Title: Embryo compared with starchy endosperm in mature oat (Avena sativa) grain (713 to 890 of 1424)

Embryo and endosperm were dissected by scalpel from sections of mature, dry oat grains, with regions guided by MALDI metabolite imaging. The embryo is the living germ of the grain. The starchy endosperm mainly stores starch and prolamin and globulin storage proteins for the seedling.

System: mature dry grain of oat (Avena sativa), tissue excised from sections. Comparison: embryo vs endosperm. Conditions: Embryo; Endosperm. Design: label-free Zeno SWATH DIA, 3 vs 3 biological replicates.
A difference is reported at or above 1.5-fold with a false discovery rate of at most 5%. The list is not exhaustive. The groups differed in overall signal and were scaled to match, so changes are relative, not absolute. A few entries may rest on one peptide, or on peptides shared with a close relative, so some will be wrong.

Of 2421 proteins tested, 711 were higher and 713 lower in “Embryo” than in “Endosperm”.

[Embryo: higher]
gene name	protein id	description	organism	fold change	consistent replicates
At1g26460	Q9FZD1	Pentatricopeptide repeat-containing protein At1g26460, mitochondrial	Arabidopsis thaliana	2.9×	3/3
At4g06599	Q8W3M6	Ubiquitin-like domain-containing CTD phosphatase	Arabidopsis thaliana	2.9×	3/3
At3g26720	P94078	Alpha-mannosidase At3g26720	Arabidopsis thaliana	2.9×	3/3
LOX1.1	P29114	Linoleate 9S-lipoxygenase 1	Hordeum vulgare	2.9×	3/3
Os06g0246500	Q654V6	Pyruvate dehydrogenase E1 component subunit alpha-2, mitochondrial	Oryza sativa	2.9×	3/3
Os01g0270100	Q0JNR2	Cysteine proteinase inhibitor 12	Oryza sativa	2.9×	3/3
ASPR	P42210	Phytepsin	Hordeum vulgare	2.9×	3/3
NRPB3	Q39211	DNA-directed RNA polymerases II, IV and V subunit 3	Arabidopsis thaliana	2.8×	3/3
XRN3	Q9FQ03	5'-3' exoribonuclease 3	Arabidopsis thaliana	2.8×	3/3
Os03g0708600	Q53RK8	DEAD-box ATP-dependent RNA helicase 21	Oryza sativa	2.8×	3/3
ALDH22A1	Q0WSF1	Aldehyde dehydrogenase 22A1	Arabidopsis thaliana	2.8×	3/3
NDUS1	Q43644	NADH dehydrogenase [ubiquinone] iron-sulfur protein 1, mitochondrial	Solanum tuberosum	2.8×	3/3
SPAC29B12.11c	O14032	UPF0664 stress-induced protein C29B12.11c	Schizosaccharomyces pombe	2.8×	3/3
UGT85A24	F8WKW1	7-deoxyloganetin glucosyltransferase	Gardenia jasminoides	2.8×	3/3
pgk2	Q8TGY9	2-phosphoglycerate kinase	Methanopyrus kandleri	2.8×	3/3
At5g08530	Q9FNN5	NADH dehydrogenase [ubiquinone] flavoprotein 1, mitochondrial	Arabidopsis thaliana	2.8×	3/3
NRP	Q8RXN8	DCD domain-containing protein NRP	Arabidopsis thaliana	2.8×	3/3
TIM17-2	Q9SP35	Mitochondrial import inner membrane translocase subunit TIM17-2	Arabidopsis thaliana	2.8×	3/3
MPK3	Q6Z437	Mitogen-activated protein kinase 3	Oryza sativa	2.8×	3/3
Os02g0161200	Q6H7U2	Zinc finger CCCH domain-containing protein 13	Oryza sativa	2.8×	3/3
AVESA.00001b.r3.1Cg0000042	AVESA.00001b.r3.1Cg0000042.2	uncharacterized		2.7×	3/3
DJ1B	Q9MAH3	Protein DJ-1 homolog B	Arabidopsis thaliana	2.7×	3/3
NIFU4	Q9LIG6	NifU-like protein 4, mitochondrial	Arabidopsis thaliana	2.7×	3/3
Os12g0632700	Q42972	Malate dehydrogenase, glyoxysomal	Oryza sativa	2.7×	3/3
H2B5	Q43216	Histone H2B.5	Triticum aestivum	2.7×	3/3
CSY4	P20115	Citrate synthase 4, mitochondrial	Arabidopsis thaliana	2.7×	3/3
Os01g0505400	Q0JMH0	2-hydroxyacyl-CoA lyase	Oryza sativa	2.7×	3/3
NAA10	Q9FKI4	N-terminal acetyltransferase A complex catalytic subunit NAA10	Arabidopsis thaliana	2.7×	3/3
RBP45	Q9LEB4	Polyadenylate-binding protein RBP45	Nicotiana plumbaginifolia	2.7×	3/3
HSP17.9A	Q84Q77	17.9 kDa class I heat shock protein	Oryza sativa	2.7×	3/3
At4g02580	O22769	NADH dehydrogenase [ubiquinone] flavoprotein 2, mitochondrial	Arabidopsis thaliana	2.7×	3/3
SPAC1F5.03c	Q10058	Putative oxidoreductase C1F5.03c	Schizosaccharomyces pombe	2.7×	3/3
CKB4	O80507	Putative casein kinase II subunit beta-4	Arabidopsis thaliana	2.7×	3/3
At1g53240	Q9ZP06	Malate dehydrogenase 1, mitochondrial	Arabidopsis thaliana	2.7×	3/3
PRP8A	Q9SSD2	Pre-mRNA-processing-splicing factor 8A	Arabidopsis thaliana	2.7×	3/3
NRPB4	O48890	DNA-directed RNA polymerase II subunit 4	Arabidopsis thaliana	2.7×	3/3
HGV2	Q02508	Protein HGV2	Halocynthia roretzi	2.7×	3/3
ALDH12A1	Q8VZC3	Delta-1-pyrroline-5-carboxylate dehydrogenase 12A1, mitochondrial	Arabidopsis thaliana	2.7×	3/3
Hpgd	O08699	15-hydroxyprostaglandin dehydrogenase [NAD(+)]	Rattus norvegicus	2.7×	3/3
At2g30660	Q6NMB0	Probable 3-hydroxyisobutyryl-CoA hydrolase 3	Arabidopsis thaliana	2.7×	3/3
AVESA.00001b.r3.2Dg0003566	AVESA.00001b.r3.2Dg0003566.1	uncharacterized		2.7×	3/3
Os02g0621700	Q6K9N6	Succinate--CoA ligase [ADP-forming] subunit beta, mitochondrial	Oryza sativa	2.7×	3/3
sti1	Q9USI5	Heat shock protein sti1 homolog	Schizosaccharomyces pombe	2.7×	3/3
CYC1-2	Q9FKS5	Cytochrome c1 2, heme protein, mitochondrial	Arabidopsis thaliana	2.7×	3/3
ACLA-3	Q2QNG7	ATP-citrate synthase alpha chain protein 3	Oryza sativa	2.6×	3/3
MPP	P29677	Mitochondrial-processing peptidase subunit alpha	Solanum tuberosum	2.6×	3/3
At3g12390	Q9LHG9	Nascent polypeptide-associated complex subunit alpha-like protein 1	Arabidopsis thaliana	2.6×	3/3
AVESA.00001b.r3.4Ag0001140	AVESA.00001b.r3.4Ag0001140.1	uncharacterized		2.6×	3/3
CBSX3	Q9LEV3	CBS domain-containing protein CBSX3, mitochondrial	Arabidopsis thaliana	2.6×	3/3
At2g01630	Q9ZU91	Glucan endo-1,3-beta-glucosidase 3	Arabidopsis thaliana	2.6×	3/3
Acy1	Q99JW2	Aminoacylase-1	Mus musculus	2.6×	3/3
At3g18410	Q94C12	NADH dehydrogenase [ubiquinone] 1 beta subcomplex subunit 10-B	Arabidopsis thaliana	2.6×	3/3
BTF3	Q9SMW7	Basic transcription factor 3	Arabidopsis thaliana	2.6×	3/3
AVESA.00001b.r3.6Dg0000858	AVESA.00001b.r3.6Dg0000858.1	uncharacterized		2.6×	3/3
H1	P40267	Histone H1	Solanum pennellii	2.6×	3/3
ATPB	Q01859	ATP synthase subunit beta, mitochondrial	Oryza sativa	2.6×	3/3
H2B.2	A2YWI3	Histone H2B.2	Oryza sativa	2.6×	3/3
NTF2	Q9FME2	Nuclear transport factor 2	Arabidopsis thaliana	2.6×	3/3
CCR4-1	Q8W0Z9	Carbon catabolite repressor protein 4 homolog 1	Arabidopsis thaliana	2.6×	3/3
MFT2	Q9ASJ1	Protein MOTHER of FT and TFL1 homolog 2	Oryza sativa	2.6×	3/3
Os01g0367900	Q7G8Y3	Probable chromatin-remodeling complex ATPase chain	Oryza sativa	2.6×	3/3
NUA	A4GSN8	Nuclear-pore anchor	Arabidopsis thaliana	2.6×	3/3
IBR3	Q8RWZ3	Probable acyl-CoA dehydrogenase IBR3	Arabidopsis thaliana	2.6×	3/3
USP	A2YGP6	UDP-sugar pyrophosphorylase	Oryza sativa	2.5×	3/3
FCA	B8BCZ8	Flowering time control protein FCA	Oryza sativa	2.5×	3/3
PHSH	Q9LKJ3	Alpha-glucan phosphorylase, H isozyme	Triticum aestivum	2.5×	3/3
PHI1	P49105	Glucose-6-phosphate isomerase, cytosolic	Zea mays	2.5×	3/3
DBB1	Q6L4S0	DNA damage-binding protein 1	Oryza sativa	2.5×	3/3
RANGAP2	Q9M651	RAN GTPase-activating protein 2	Arabidopsis thaliana	2.5×	3/3
MSI4	O22607	WD-40 repeat-containing protein MSI4	Arabidopsis thaliana	2.5×	3/3
ACHE	B4FZ87	GDSL esterase/lipase ACHE	Zea mays	2.5×	3/3
caz	Q27294	RNA-binding protein cabeza	Drosophila melanogaster	2.5×	3/3
PRP19	Q9AV81	Pre-mRNA-processing factor 19	Oryza sativa	2.5×	3/3
GLU	Q69RJ0	Ferredoxin-dependent glutamate synthase, chloroplastic	Oryza sativa	2.5×	3/3
ACOC	ACOC_ORYSJ			2.5×	3/3
NUP133	F4IGA5	Nuclear pore complex protein NUP133	Arabidopsis thaliana	2.5×	3/3
HATB	Q6ES10	Probable histone acetyltransferase type B catalytic subunit	Oryza sativa	2.5×	3/3
PCM	Q43209	Protein-L-isoaspartate O-methyltransferase	Triticum aestivum	2.5×	3/3
GST3	P04907	Glutathione S-transferase 3	Zea mays	2.5×	3/3
At2g46140	O82355	Desiccation-related protein At2g46140	Arabidopsis thaliana	2.5×	3/3
AIM32	Q6BPT6	Altered inheritance of mitochondria protein 32	Debaryomyces hansenii	2.5×	3/3
ATPB	P19023	ATP synthase subunit beta, mitochondrial	Zea mays	2.5×	3/3
NUP98A	Q8RY25	Nuclear pore complex protein NUP98A	Arabidopsis thaliana	2.5×	3/3
CPA	Q93XI4	N-carbamoylputrescine amidase	Oryza sativa	2.5×	3/3
HPPD	O48604	4-hydroxyphenylpyruvate dioxygenase	Hordeum vulgare	2.5×	3/3
Os01g0834700	Q0JHZ2	Zinc finger CCCH domain-containing protein 11	Oryza sativa	2.5×	3/3
LSG1-2	Q9SJF1	GTPase LSG1-2	Arabidopsis thaliana	2.5×	3/3
TSNAX	Q4R599	Translin-associated protein X	Macaca fascicularis	2.5×	3/3
Os09g0505700	Q9SE42	Ribulose-phosphate 3-epimerase, cytoplasmic isoform	Oryza sativa	2.5×	3/3

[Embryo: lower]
symbol	accession	protein name	organism	fold change	consistent replicates
AVESA.00001b.r3.1Cg0000481	AVESA.00001b.r3.1Cg0000481.1	uncharacterized		2.8×	3/3
TKTC	Q7SIC9	Transketolase, chloroplastic	Zea mays	2.8×	3/3
TCEA1	I4DST8	Tuliposide A-converting enzyme 1, chloroplastic	Tulipa gesneriana	2.8×	3/3
AVESA.00001b.r3.7Ag0001018	AVESA.00001b.r3.7Ag0001018.1	uncharacterized		2.7×	3/3
PTI11	Q8H1G6	PTI1-like tyrosine-protein kinase 1	Arabidopsis thaliana	2.7×	3/3
hxnY	C8VK14	2-oxoglutarate-Fe(II) type oxidoreductase hxnY	Emericella nidulans	2.7×	3/3
UCC1	O82081	Uclacyanin 1	Arabidopsis thaliana	2.7×	3/3
AVESA.00001b.r3.3Cg0000144	AVESA.00001b.r3.3Cg0000144.1	uncharacterized		2.7×	3/3
RIC1	P40392	Ras-related protein RIC1	Oryza sativa	2.7×	3/3
QR2	Q9AYU0	Quinone-oxidoreductase QR2	Triphysaria versicolor	2.7×	3/3
LAMP1	Q7Y228	Probable glutamate carboxypeptidase LAMP1	Arabidopsis thaliana	2.7×	3/3
Os03g0784700	P41345	Ferredoxin--NADP reductase, root isozyme, chloroplastic	Oryza sativa	2.7×	3/3
TIC40	Q8GT66	Protein TIC 40, chloroplastic	Pisum sativum	2.7×	3/3
AAH	Q655X8	Probable allantoate deiminase	Oryza sativa	2.7×	3/3
CPS1	A0A1D6LAG9	Cysteine--tRNA ligase CPS1, chloroplastic/mitochondrial	Zea mays	2.7×	3/3
MDAR3	Q652L6	Monodehydroascorbate reductase 3, cytosolic	Oryza sativa	2.7×	3/3
At1g77540	Q9CAQ2	Acetyltransferase At1g77540	Arabidopsis thaliana	2.7×	3/3
Os03g0800700	Q851R5	Thioredoxin H2-2	Oryza sativa	2.6×	3/3
AO1	O23887	Indole-3-acetaldehyde oxidase	Zea mays	2.6×	3/3
PUR3	P52423	Phosphoribosylglycinamide formyltransferase, chloroplastic	Vigna unguiculata	2.6×	3/3
MSRA2-1	Q7XUP7	Peptide methionine sulfoxide reductase A2-1	Oryza sativa	2.6×	3/3
Os09g0297000	Q69TB1	Ferrochelatase-1, chloroplastic	Oryza sativa	2.6×	3/3
ywbO	P39598	Uncharacterized protein YwbO	Bacillus subtilis	2.6×	3/3
srpra	Q54ZR7	Signal recognition particle receptor subunit alpha	Dictyostelium discoideum	2.6×	3/3
HISN2	O82768	Histidine biosynthesis bifunctional protein hisIE, chloroplastic	Arabidopsis thaliana	2.6×	3/3
SPAPB24D3.06c	Q9C0Y8	UPF0613 protein PB24D3.06c	Schizosaccharomyces pombe	2.6×	3/3
PDIL5-4	Q69SA9	Protein disulfide isomerase-like 5-4	Oryza sativa	2.6×	3/3
AVESA.00001b.r3.3Dg0002232	AVESA.00001b.r3.3Dg0002232.1	uncharacterized		2.6×	3/3
VLN3	Q67U26	Villin-3	Oryza sativa	2.6×	3/3
CNB1	P42322	Calcineurin subunit B	Naegleria gruberi	2.6×	3/3
DEGP7	Q8RY22	Protease Do-like 7	Arabidopsis thaliana	2.6×	3/3
OFUT1	Q8W486	O-fucosyltransferase 1	Arabidopsis thaliana	2.6×	3/3
ERG3	Q25AG5	Elicitor-responsive protein 3	Oryza sativa	2.5×	3/3
AVESA.00001b.r3.5Cg0000099	AVESA.00001b.r3.5Cg0000099.1	uncharacterized		2.5×	3/3
GF14E	Q6EUP4	14-3-3-like protein GF14-E	Oryza sativa	2.5×	3/3
FTIP7	Q60EW9	FT-interacting protein 7	Oryza sativa	2.5×	3/3
HRD3	Q10NT7	ERAD-associated E3 ubiquitin-protein ligase component HRD3	Oryza sativa	2.5×	3/3
Os02g0739600	Q6Z5N4	Pyruvate dehydrogenase E1 component subunit alpha-1, mitochondrial	Oryza sativa	2.5×	3/3
At5g14590	Q8LPJ5	Isocitrate dehydrogenase [NADP], chloroplastic/mitochondrial	Arabidopsis thaliana	2.5×	3/3
NMT2	Q944H0	Phosphoethanolamine N-methyltransferase 2	Arabidopsis thaliana	2.5×	3/3
GF14B	Q7XTE8	14-3-3-like protein GF14-B	Oryza sativa	2.5×	3/3
UGT88F3	D3UAG7	UDP-glycosyltransferase 88F3	Pyrus communis	2.5×	3/3
AGPS1	Q69T99	Glucose-1-phosphate adenylyltransferase small subunit 1, chloroplastic/amyloplastic	Oryza sativa	2.5×	3/3
SGPP	Q9ZVJ5	Haloacid dehalogenase-like hydrolase domain-containing protein Sgpp	Arabidopsis thaliana	2.5×	3/3
PNAA	P81898	Peptide-N4-(N-acetyl-beta-glucosaminyl)asparagine amidase A	Prunus dulcis	2.5×	3/3
PRXIIE-2	Q7F8S5	Peroxiredoxin-2E-2, chloroplastic	Oryza sativa	2.5×	3/3
Os03g0268400	Q84JH5	Probable mannose-1-phosphate guanylyltransferase 1	Oryza sativa	2.5×	3/3
Os12g0285500	Q0INW1	Probable Ufm1-specific protease	Oryza sativa	2.5×	2/2
ctps	Q54V77	CTP synthase	Dictyostelium discoideum	2.5×	3/3
At1g01540	Q3EDL4	Probable serine/threonine-protein kinase At1g01540	Arabidopsis thaliana	2.5×	3/3
Os03g0405900	Q7Y0F2	Probable nucleoredoxin 1-2	Oryza sativa	2.5×	3/3
AIG2LD	A8MRP2	AIG2-like protein D	Arabidopsis thaliana	2.5×	3/3
HIPP07	Q9C5D3	Heavy metal-associated isoprenylated plant protein 7	Arabidopsis thaliana	2.5×	3/3
SAPK8	Q7Y0B9	Serine/threonine-protein kinase SAPK8	Oryza sativa	2.5×	3/3
THA1	Q8RXU4	Low-specificity L-threonine aldolase 1	Arabidopsis thaliana	2.5×	3/3
At5g16450	Q9FFE0	Putative 4-hydroxy-4-methyl-2-oxoglutarate aldolase 2	Arabidopsis thaliana	2.5×	3/3
MCM5	Q6KAJ4	DNA replication licensing factor MCM5	Oryza sativa	2.5×	3/3
IMDH2	P93832	3-isopropylmalate dehydrogenase 2, chloroplastic	Arabidopsis thaliana	2.5×	3/3
CBP31	P52712	Serine carboxypeptidase-like	Oryza sativa	2.5×	3/3
ATJ13	Q39079	Chaperone protein dnaJ 13	Arabidopsis thaliana	2.5×	3/3
Os02g0794700	Q6K669	Leucine aminopeptidase 2, chloroplastic	Oryza sativa	2.4×	3/3
AAPC	Q40784	Putative glucose-6-phosphate 1-epimerase	Cenchrus ciliaris	2.4×	3/3
SEC24C	Q9M081	Protein transport protein SEC24 C	Arabidopsis thaliana	2.4×	3/3
NAT2	Q94C70	Nucleobase-ascorbate transporter 2	Arabidopsis thaliana	2.4×	3/3
PP2A2	A2XN40	Serine/threonine-protein phosphatase PP2A-2 catalytic subunit	Oryza sativa	2.4×	3/3
Mindy1	Q76LS9	Ubiquitin carboxyl-terminal hydrolase MINDY-1	Mus musculus	2.4×	3/3
3BETAHSD/D2	Q67ZE1	3beta-hydroxysteroid-dehydrogenase/decarboxylase isoform 2	Arabidopsis thaliana	2.4×	3/3
At3g03980	Q9SQR4	NADPH-dependent aldehyde reductase-like protein, chloroplastic	Arabidopsis thaliana	2.4×	3/3
HAL3	Q69K55	Phosphopantothenoylcysteine decarboxylase	Oryza sativa	2.4×	3/3
ZEU1	Q0WW55	Thymidylate kinase	Arabidopsis thaliana	2.4×	3/3
VPS29	Q9STT2	Vacuolar protein sorting-associated protein 29	Arabidopsis thaliana	2.4×	3/3
trpD	B0K8T3	Anthranilate phosphoribosyltransferase	Thermoanaerobacter pseudethanolicus	2.4×	3/3
OsI_33008	A2Z5S8	Ubiquitin-fold modifier-conjugating enzyme 1	Oryza sativa	2.4×	3/3
PDIL2-3	Q67UF5	Protein disulfide isomerase-like 2-3	Oryza sativa	2.4×	3/3
BSL1	Q60EX6	Serine/threonine-protein phosphatase BSL1 homolog	Oryza sativa	2.4×	3/3
NDPK1	P93554	Nucleoside diphosphate kinase 1	Saccharum officinarum	2.3×	3/3
tal1	Q82M93	Transaldolase 1	Streptomyces avermitilis	2.3×	3/3
CPR1	Q7X7K8	NADPH--cytochrome P450 reductase 1	Oryza sativa	2.3×	3/3
UBC7	Q42540	Ubiquitin-conjugating enzyme E2 7	Arabidopsis thaliana	2.3×	3/3
RE2	Q9ZT94	Retrovirus-related Pol polyprotein from transposon RE2	Arabidopsis thaliana	2.3×	3/3
WAV2	Q8RXP6	Alpha/beta hydrolase domain-containing protein WAV2	Arabidopsis thaliana	2.3×	3/3
CALX	Q39817	Calnexin homolog	Glycine max	2.3×	3/3
AVESA.00001b.r3.1Ag0001338	AVESA.00001b.r3.1Ag0001338.1	uncharacterized		2.3×	3/3
VPS35B	F4I0P8	Vacuolar protein sorting-associated protein 35B	Arabidopsis thaliana	2.3×	3/3
SEC62	Q5F3A1	Translocation protein SEC62	Gallus gallus	2.3×	3/3
OsI_04666	B8A7A3	Stearoyl-[acyl-carrier-protein] 9-desaturase 1, chloroplastic	Oryza sativa	2.3×	2/2
SSI2	A2WYF4	Stearoyl-[acyl-carrier-protein] 9-desaturase 2, chloroplastic	Oryza sativa	2.3×	3/3
ha1	P83970	Plasma membrane ATPase	Triticum aestivum	2.3×	3/3
RE	B9DFK5	Protein RETICULATA, chloroplastic	Arabidopsis thaliana	2.3×	3/3